# At2g03820 (Nonsense-Mediated mRNA Decay 3), Arabidopsis thaliana

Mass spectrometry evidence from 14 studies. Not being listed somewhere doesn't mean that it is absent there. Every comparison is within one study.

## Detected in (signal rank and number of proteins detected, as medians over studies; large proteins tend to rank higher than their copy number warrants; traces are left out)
• cell suspension culture [no. 800 of 4800 (1 study)]
• cultured cells [no. 1300 of 3500 (3 studies, 830 to 3000)]
• root [no. 2600 of 7600 (3 studies, 2000 to 4200)]
• whole plant [no. 2200 of 4800 (2 studies, 1500 to 2900)]
• seedling [no. 2600 of 5400 (5 studies, 1700 to 4100)]
• shoot [no. 2900 of 6100 (2 studies, 2500 to 3300)]

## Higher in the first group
• phosphate vs phosphate-starved [Arabidopsis thaliana suspension cell cultures]: 1.9x (n=4)
• phosphite vs phosphate-starved [Arabidopsis thaliana suspension cell cultures]: 1.6x (n=4)
• bpg2-2 mutant vs wild type [3-day-old Arabidopsis thaliana seedlings]: 2.5x (n=3)
• 48 h phosphate resupply vs continued phosphate starvation [shoots of Arabidopsis thaliana seedlings]: 1.9x (n=4)

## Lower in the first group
• nitrogen starvation vs control with nitrogen [Arabidopsis thaliana Col-0 plants]: 1.6x (n=4)
• nitrogen starvation vs control with nitrogen, in atg5 knockout [Arabidopsis thaliana plants]: 1.8x (n=4)
• nitrogen starvation vs control with nitrogen, in atg7 knockout [Arabidopsis thaliana plants]: 3.9x (n=4)
• nitrogen starvation vs control with nitrogen, in atg8 nine-gene mutant [Arabidopsis thaliana plants]: 2.5x (n=4)